MRPL4, Large ribosomal subunit protein uL4m in Homo sapiens [Q9BYD3] (entries 1 to 260 of 780)

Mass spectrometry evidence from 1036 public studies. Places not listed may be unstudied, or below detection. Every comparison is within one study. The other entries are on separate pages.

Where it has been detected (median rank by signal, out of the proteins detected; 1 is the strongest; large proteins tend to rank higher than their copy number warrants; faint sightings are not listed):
- intestine	no. 370 of 2600 (1 study)
- patient-derived tumoroids	no. 760 of 6600 (1 study)
- prostate tumor orthograft (Homo sapiens with Mus musculus)	no. 550 of 3000 (1 study)
- OV231 cells	no. 880 of 7200 (1 study)
- PEO1 cells	no. 900 of 6300 (1 study)
- iPSC-derived endothelial cells	no. 930 of 6700 (1 study)
- LS180 cells	no. 1300 of 11000 (1 study)
- cultured adipocytes	no. 1000 of 6000 (1 study)
- EBC-1 cells	no. 1200 of 7100 (1 study)
- SCaBER cells	no. 1000 of 5400 (1 study)
- LNCaP cells	no. 1100 of 6000 (7 studies, 970 to 2300)
- H4 cells	no. 1100 of 5100 (1 study)
- K029A cells	no. 1200 of 6600 (1 study)
- KM12C cells	no. 1300 of 6800 (1 study)
- SW1463 cells	no. 1500 of 8600 (1 study)
- induced hepatocytes	no. 1200 of 5900 (1 study)
- OSU-CLL cells	no. 470 of 840 (1 study)
- iPSC-derived cardiomyocytes	no. 1300 of 6000 (7 studies, 920 to 2300)
- HSC-6 cells	no. 940 of 3200 (1 study)
- KYSE-270 cells	no. 1500 of 8300 (1 study)
- prostate cancer cells	no. 1500 of 8400 (2 studies, 1500 to 1600)
- bladder cancer cell lines	no. 1200 of 4900 (1 study)
- MAST109 cells	no. 1600 of 8700 (1 study)
- MEL202 R625G-DEG cells	no. 1600 of 7900 (1 study)
- ABC-1 cells	no. 1000 of 3300 (1 study)
- HMC3 cells	no. 1600 of 8100 (2 studies, 1500 to 1700)
- HepAD38 cells	no. 1200 of 4400 (1 study)
- RH36 cells	no. 1200 of 4300 (1 study)
- BxPC-3 cells	no. 1000 of 3400 (2 studies)
- rectal cancer	no. 1100 of 4000 (1 study)
- Mast97 cells	no. 1700 of 8700 (1 study)
- RD cells	no. 1600 of 7700 (2 studies, 1300 to 1900)
- VCaP cells	no. 1500 of 6300 (2 studies, 1400 to 1500)
- CuFi-5 cells	no. 1100 of 3700 (1 study)
- KCNR cells	no. 1800 of 8700 (1 study)
- NCI-H292 cells	no. 850 of 2000 (1 study)
- 1321N1 cells	no. 2000 of 11000 (1 study)
- HepG2 cells	no. 1500 of 6200 (19 studies, middle half 1300 to 1800)
- 451Lu cells	no. 1200 of 4000 (1 study)
- embryonic stem cells	no. 1600 of 7100 (6 studies, 1100 to 3800)
- SCC-25 cells	no. 1100 of 3300 (1 study)
- SK-N-BE(2)-C cells	no. 1300 of 4700 (1 study)
- MDA-MB-415 cells	no. 1200 of 4000 (1 study)
- OV81.2 cells	no. 1600 of 7200 (1 study)
- SU.86.86 cells	no. 1700 of 7900 (1 study)
- epithelial cells	no. 1000 of 2900 (1 study)
- MelJuSo cells	no. 1400 of 5000 (2 studies, 1200 to 1500)
- organotypic epidermis	no. 1600 of 6700 (1 study)
- glioma stem cells	no. 1600 of 7000 (3 studies, 950 to 1800)
- BE(2)-C cells	no. 1400 of 5400 (2 studies, 1400 to 1500)
- VL-17A cells	no. 1500 of 6100 (1 study)
- jejunal enteroids	no. 1600 of 6700 (1 study)
- OVCAR-3 cells	no. 1800 of 8700 (2 studies, 1300 to 2400)
- jejunal enterocytes	no. 1600 of 6200 (1 study)
- bile duct	no. 1400 of 4600 (1 study)
- MO3.13 cells	no. 1000 of 2400 (2 studies, 730 to 1300)
- MOLM-13 cells	no. 1400 of 4800 (4 studies, 840 to 2900)
- SK-N-BE(2) cells (Homo sapiens with Human alphaherpesvirus 3)	no. 1500 of 5600 (1 study)
- N/TERT-1 keratinocytes	no. 1700 of 6900 (1 study)
- LM3 cells	no. 1500 of 5300 (1 study)
- HGEK-16 gingival keratinocytes	no. 1200 of 3100 (1 study)
- EGI-1 cells	no. 1600 of 5800 (1 study)
- BT40 cells	no. 1400 of 4600 (1 study)
- KM12 cells	no. 1600 of 5500 (2 studies, 1200 to 1900)
- A549 cells (Homo sapiens with Human adenovirus C serotype 5)	no. 1600 of 5600 (1 study)
- HEK293 cells	no. 1700 of 6200 (42 studies, middle half 1400 to 2500)
- MCF7-TR cells	no. 1200 of 3100 (1 study)
- HGEK-16 gingival keratinocytes (Homo sapiens with Aggregatibacter aphrophilus with Aggregatibacter actinomycetemcomitans)	no. 1200 of 3300 (1 study)
- SK-MEL-28 cells	no. 1800 of 7000 (2 studies, 1500 to 2200)
- OMM2.3 cells	no. 1200 of 3300 (1 study)
- BT12 cells	no. 1100 of 2400 (1 study)
- A2780 cells	no. 1700 of 6100 (4 studies, 790 to 3400)
- jejunal mucosa	no. 1700 of 6400 (1 study)
- patient-derived glioblastoma cells	no. 1400 of 4100 (1 study)
- A549 cells (Homo sapiens with Influenza B virus)	no. 1600 of 5300 (1 study)
- T-REx-293 cells	no. 1900 of 7100 (2 studies, 1600 to 2100)
- HT-29 cells	no. 1900 of 7500 (5 studies, 410 to 2400)
- HD-MB03 cells	no. 1500 of 4300 (2 studies, 1300 to 1600)
- colon cancer cells	no. 1700 of 6100 (1 study)
- myospheres	no. 1100 of 2500 (1 study)
- SK-MEL-239 cells	no. 1500 of 4700 (1 study)
- TT cells	no. 2000 of 8100 (1 study)
- LP-1 cells	no. 2000 of 8100 (1 study)
- KM12SM cells	no. 1800 of 6700 (1 study)
- SW620 cells	no. 1800 of 6500 (5 studies, 1300 to 2100)
- LS1034 cells	no. 2000 of 7900 (1 study)
- HMy2.C1R cells	no. 2000 of 7700 (1 study)
- mammary xenograft tumor (Homo sapiens with Mus musculus)	no. 2000 of 8100 (1 study)
- pancreatic cancer cell lines	no. 1300 of 3500 (1 study)
- CHP-212 cells	no. 990 of 1900 (1 study)
- NCI-H23 cells	no. 1800 of 6100 (2 studies)
- SK-N-SH cells	no. 1300 of 3300 (1 study)
- coronary artery endothelial cells	no. 1600 of 4700 (3 studies, 1500 to 2800)
- pancreatic cancer cells	no. 1800 of 6300 (3 studies, 1000 to 3300)
- cultured cancer cells	no. 2100 of 8300 (1 study)
- HEK293 Flp-In cells	no. 2100 of 8400 (1 study)
- amniotic fluid cells	no. 1200 of 2700 (1 study)
- Ramos cells	no. 1500 of 4500 (5 studies, 970 to 2100)
- SK-N-BE(2) cells	no. 1900 of 6600 (2 studies, 1500 to 2300)
- DU145 cells	no. 1800 of 6200 (2 studies, 1700 to 1900)
- ACH-3P cells	no. 1200 of 2600 (1 study)
- Huh7 cells	no. 2000 of 7300 (10 studies, middle half 1800 to 2300)
- MEG-01 cells	no. 2000 of 7300 (2 studies, 1800 to 2100)
- HGEK-16 gingival keratinocytes (Homo sapiens with Aggregatibacter aphrophilus)	no. 1300 of 3300 (1 study)
- IMR-90 cells	no. 2000 of 7500 (1 study)
- U-87 MG cells	no. 2000 of 7400 (3 studies, 1600 to 2200)
- C3A cells	no. 1400 of 3400 (1 study)
- SH-SY5Y cells	no. 2000 of 7300 (14 studies, middle half 1600 to 2300)
- fibroblasts (Homo sapiens with Human betaherpesvirus 5)	no. 1900 of 6900 (1 study)
- HEK293T cells	no. 1800 of 5600 (35 studies, middle half 1500 to 2400)
- HK-2 cells	no. 1600 of 4600 (2 studies)
- interventricular septum	no. 1700 of 5400 (1 study)
- acute myeloid leukemia cells	no. 1500 of 4300 (1 study)
- U2OS cells	no. 1700 of 5200 (18 studies, middle half 1500 to 2600)
- NCI-H929 cells	no. 2200 of 8500 (1 study)
- LUHMES cells	no. 1600 of 4700 (2 studies)
- adipocytes	no. 1300 of 3000 (1 study)
- enteroids	no. 1900 of 6300 (1 study)
- HL-60 cells	no. 1800 of 5700 (3 studies, 1200 to 2000)
- hESC-derived organoids	no. 2000 of 7200 (1 study)
- A549-ACE2 cells (Homo sapiens with Severe acute respiratory syndrome-related coronavirus)	no. 1800 of 5700 (1 study)
- MV4-11 cells	no. 1900 of 6300 (6 studies, 1000 to 2500)
- SK-OV-3 cells	no. 1500 of 3900 (2 studies, 1200 to 1800)
- HEK293T cells (Homo sapiens with Severe acute respiratory syndrome coronavirus 2)	no. 1700 of 5200 (1 study)
- HEK293A cells	no. 1600 of 4400 (1 study)
- hepatic progenitor cells	no. 1400 of 3400 (1 study)
- induced pluripotent stem cells	no. 2100 of 7500 (16 studies, middle half 1600 to 2500)
- myocardium	no. 1300 of 2800 (1 study)
- skin tumor	no. 2000 of 6500 (1 study)
- Calu-3 cells	no. 2100 of 7400 (2 studies, 1900 to 2300)
- tonsil	no. 1700 of 5000 (1 study)
- cancer cell lines	no. 2000 of 6900 (2 studies, 1800 to 2300)
- 293T cells (Homo sapiens with Severe acute respiratory syndrome coronavirus 2)	no. 2100 of 7600 (1 study)
- HaCaT cells	no. 1800 of 5300 (6 studies, 700 to 3100)
- HFF-1 cells (Homo sapiens with Human betaherpesvirus 5)	no. 1800 of 5100 (1 study)
- peripheral blood AML blasts	no. 1800 of 5500 (1 study)
- LGG275 astrocytoma cells	no. 1800 of 5300 (1 study)
- SU-DIPGXIII cells	no. 1300 of 2600 (1 study)
- HSMM-C3 cells	no. 1600 of 4100 (1 study)
- MDA-MB-435 cells	no. 1100 of 2000 (1 study)
- H441 cells	no. 2200 of 7700 (2 studies, 2100 to 2200)
- HGEK-16 gingival keratinocytes (Homo sapiens with Aggregatibacter actinomycetemcomitans)	no. 1400 of 3300 (1 study)
- SaOS-2 cells	no. 1800 of 5400 (2 studies, 1500 to 2200)
- SK-HEP-1 cells	no. 1500 of 3600 (1 study)
- limbal epithelial stem cells	no. 1600 of 4100 (1 study)
- MIA PaCa-2 cells	no. 1900 of 6100 (9 studies, middle half 1500 to 2200)
- umbilical vein endothelial cells	no. 1900 of 5900 (3 studies, 1800 to 3300)
- OPM-2 cells	no. 2200 of 8100 (1 study)
- SK-N-SH cells (Homo sapiens with West Nile virus)	no. 1400 of 3200 (1 study)
- gastric cancer cell lines	no. 2200 of 7500 (1 study)
- glioblastoma stem cells	no. 1400 of 2900 (2 studies, 940 to 1800)
- PNT1A cells	no. 1800 of 5300 (1 study)
- RD cells (Homo sapiens with Enterovirus A71)	no. 1300 of 2600 (1 study)
- MCF10A cells	no. 2000 of 6000 (8 studies, middle half 1500 to 2100)
- hepatic stellate cells	no. 2000 of 6400 (1 study)
- SUM159PT cells	no. 1900 of 5600 (5 studies, 1400 to 3700)
- BT-474 cells	no. 1900 of 5800 (4 studies, 1600 to 3100)
- colon organoids	no. 1900 of 5400 (2 studies, 1600 to 2100)
- A549 cells	no. 2000 of 6300 (26 studies, middle half 1800 to 2500)
- Panc-1 cells	no. 2200 of 7200 (4 studies, 1600 to 2900)
- AML blasts	no. 1900 of 5800 (2 studies, 1600 to 2300)
- skin organoid epidermis	no. 2100 of 7100 (1 study)
- HFF-1 cells	no. 1900 of 5400 (3 studies, 1800 to 3300)
- OECM-1 cells	no. 2100 of 6700 (1 study)
- N/TERT keratinocytes	no. 1800 of 4700 (1 study)
- peripheral blood leukemia cells	no. 1900 of 5600 (3 studies, 1700 to 2200)
- kidney organoids	no. 1700 of 4200 (1 study)
- OMM2.5 cells	no. 1500 of 3400 (1 study)
- RT-112 cells	no. 1300 of 2600 (1 study)
- cardiac microtissue	no. 1500 of 3300 (1 study)
- HUVEC-CS cells	no. 2000 of 5900 (1 study)
- Calu-3 cells (Homo sapiens with Severe acute respiratory syndrome coronavirus 2)	no. 2200 of 7400 (4 studies, 1600 to 3300)
- 293T cells	no. 1900 of 5400 (2 studies, 1700 to 2100)
- QBI-293 cells	no. 2200 of 7000 (1 study)
- C-28/I2 cells	no. 1600 of 3800 (1 study)
- 2102Ep cells	no. 1500 of 3200 (1 study)
- RPE1 cells	no. 1600 of 3800 (4 studies, 1500 to 1800)
- HCT116 cells	no. 1900 of 5600 (30 studies, middle half 1600 to 2100)
- proximal tubular epithelial cells	no. 2100 of 6400 (1 study)
- dermal lymphatic endothelial cells	no. 1800 of 4600 (1 study)
- Huh7 xenograft tumor (Homo sapiens with Mus musculus)	no. 1700 of 4400 (1 study)
- SUIT-2.028 cells	no. 1100 of 1700 (1 study)
- IMR-32 cells	no. 1500 of 3200 (1 study)
- right ventricle myocardium	no. 1400 of 2600 (1 study)
- glioblastoma cells	no. 2100 of 6400 (5 studies, 890 to 4400)
- SK-N-SH cells (Homo sapiens with Japanese encephalitis virus)	no. 1500 of 3200 (1 study)
- cancer-associated fibroblasts	no. 2200 of 6700 (2 studies, 2100 to 2300)
- PC-3 and PC-3M cells	no. 1400 of 2600 (1 study)
- HUVEC	no. 2100 of 6300 (6 studies, 950 to 3700)
- WM239A cells	no. 2300 of 7200 (1 study)
- iPSC-derived cardiac cells	no. 2200 of 6800 (1 study)
- bronchoalveolar lavage fluid	no. 1800 of 4600 (1 study)
- skeletal muscle myotubes	no. 1600 of 3600 (1 study)
- A549 cells (Homo sapiens with Simian adenovirus Y25 with Severe acute respiratory syndrome coronavirus 2)	no. 2100 of 6400 (1 study)
- MDA-MB-231-LM2 cells	no. 2000 of 5600 (1 study)
- NCI-H1975 cells	no. 2000 of 5500 (2 studies, 1600 to 2400)
- JHOC-5 cells	no. 2200 of 6900 (2 studies, 1800 to 2700)
- 22Rv1 cells	no. 1900 of 5200 (7 studies, 1200 to 2500)
- U251 cells	no. 2000 of 5400 (3 studies, 1600 to 2100)
- colon goblet cells	no. 2200 of 6800 (1 study)
- CD4+ CAR-T cells	no. 1900 of 5100 (1 study)
- hepatocyte-like cells	no. 1500 of 3300 (1 study)
- BT-549 cells	no. 2300 of 7000 (3 studies, 1900 to 2600)
- MDA-MB-468 cells	no. 2000 of 5600 (5 studies, 1300 to 4000)
- occipital artery	no. 1800 of 4200 (1 study)
- type 2 skeletal muscle fibers	no. 1200 of 1900 (1 study)
- skeletal muscle	no. 1800 of 4200 (3 studies, 1700 to 3200)
- A549 cells (Homo sapiens with Influenza A virus)	no. 2300 of 7100 (4 studies, 2000 to 3200)
- OE33 cells	no. 1800 of 4600 (2 studies, 1800 to 1900)
- oral squamous cell carcinoma	no. 1800 of 4600 (1 study)
- SK-BR-3 cells	no. 2000 of 5600 (3 studies, 1700 to 2900)
- HCT-15 cells	no. 2100 of 5900 (2 studies, 1300 to 2900)
- HBEC3-KT cells	no. 1900 of 4600 (1 study)
- liver sinusoidal endothelial cells	no. 2300 of 6800 (1 study)
- Hep3B2.1-7 cells	no. 2200 of 6600 (1 study)
- RPMI-8226 cells	no. 2200 of 6200 (2 studies, 1300 to 3000)
- metastatic pancreatic ductal adenocarcinoma tumor	no. 2300 of 7000 (1 study)
- WaGa cells (Homo sapiens with Merkel cell polyomavirus)	no. 1800 of 4200 (1 study)
- THP-1 cells (Homo sapiens with Semliki Forest virus)	no. 1900 of 4900 (1 study)
- T47D cells	no. 1800 of 4300 (8 studies, middle half 1500 to 2000)
- intestinal epithelial cell monolayers	no. 2000 of 5500 (1 study)
- Patu-T cells	no. 1500 of 2800 (1 study)
- A549-ACE2 cells	no. 2100 of 5700 (3 studies, 1700 to 3000)
- PSN1 cells	no. 2600 of 8900 (1 study)
- diffuse intrinsic pontine glioma cells	no. 1400 of 2600 (1 study)
- A375R cells	no. 2100 of 5600 (1 study)
- A549 cells (Homo sapiens with Severe acute respiratory syndrome coronavirus 2)	no. 1800 of 4100 (4 studies, 1200 to 3500)
- SW480 cells	no. 2300 of 6700 (8 studies, middle half 1900 to 2500)
- MCF-7 cells	no. 2100 of 5900 (23 studies, middle half 1700 to 2700)
- UM-UC-3 cells	no. 1800 of 4100 (2 studies, 1100 to 2500)
- teratoma	no. 1600 of 3400 (1 study)
- BLM cells	no. 2500 of 7700 (1 study)
- type 1 skeletal muscle fibers	no. 1200 of 1900 (1 study)
- iPSC-derived astrocytes	no. 2300 of 6800 (4 studies, 2100 to 3200)
- breast tumor	no. 1900 of 4600 (5 studies, 1300 to 2400)
- COR-L24 cells	no. 2600 of 8500 (1 study)
- A1847 cells	no. 1900 of 4400 (1 study)
- D283 Med cells	no. 2800 of 9600 (1 study)
- stratum corneum	no. 1700 of 3500 (1 study)
- NCI-H660 cells	no. 2800 of 9500 (1 study)
- A549-ACE2 cells (Homo sapiens with Severe acute respiratory syndrome coronavirus 2)	no. 2100 of 5700 (3 studies, 1800 to 3100)
- HAP1 cells	no. 2400 of 7100 (9 studies, middle half 1900 to 3400)
- AC16 cells	no. 2300 of 6500 (2 studies, 2000 to 2600)
- colorectal adenoma	no. 2000 of 5200 (2 studies, 1600 to 2500)
- NUGC cells	no. 1300 of 2200 (1 study)
- prostate cancer organoids	no. 2400 of 7100 (1 study)
- brain microvascular endothelial cells	no. 2000 of 4900 (5 studies, 1800 to 2600)
- fibroblasts	no. 2300 of 6800 (5 studies, 1700 to 4600)
- PC-3 cells	no. 2200 of 5800 (10 studies, middle half 1900 to 3000)
- colon	no. 1900 of 4300 (5 studies, 840 to 2500)
- heart left ventricle	no. 1900 of 4300 (4 studies, 1200 to 2300)
- NBL-S cells	no. 1800 of 3900 (1 study)
- OE19 cells	no. 1600 of 3200 (1 study)
- hTERT-BJ-5ta fibroblasts	no. 1400 of 2300 (1 study)
- pluripotent stem cells	no. 2200 of 5600 (1 study)
- myotubes	no. 1400 of 2500 (3 studies, 1300 to 3300)
- pericytes	no. 2300 of 6500 (1 study)
- T24 cells	no. 2200 of 5700 (3 studies, 1600 to 3000)
- bronchial epithelial cells	no. 2100 of 5500 (1 study)
- LS174T cells	no. 2000 of 4700 (2 studies, 1700 to 2300)